# Pseudomonas putida PP_1987 Methlytransferase, UbiE/COQ5 family

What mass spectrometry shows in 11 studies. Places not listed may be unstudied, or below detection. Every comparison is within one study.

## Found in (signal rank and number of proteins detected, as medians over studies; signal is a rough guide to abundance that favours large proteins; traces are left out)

* cultured cells | #980 of 1900 (11 studies, middle half 800 to 1100)

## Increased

* acetate vs glucose as carbon source — Pseudomonas putida KT2440 wild-type strain cultures — 1.8x (n=3)
* evolved strain LSM1 vs parental strain JE3692, both in high sugar mixture medium — cells of engineered Pseudomonas putida KT2440 strains — 2.2x (n=4)
* high sugar mixture vs glucose minimal medium, evolved strain LSM1 — cells of engineered Pseudomonas putida KT2440 strains — 3.7x (n=4)

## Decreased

* gacA deletion vs parent strain — engineered Pseudomonas putida KT2440 strain 2162 cells — 2.6x (n=4)
* isoprenol vs no isoprenol — Pseudomonas putida KT2440 strain HGL0500 cultured in M9 glucose medium — 1.6x (n=3)
* isoprenol vs no isoprenol — Pseudomonas putida KT2440 strain HGL0640 cultured in M9 glucose medium — 2.1x (n=3)
* 24 h vs 8 h in deepwell plates — Pseudomonas putida KT2440 engineered strain 2595 — 1.5x (n=3)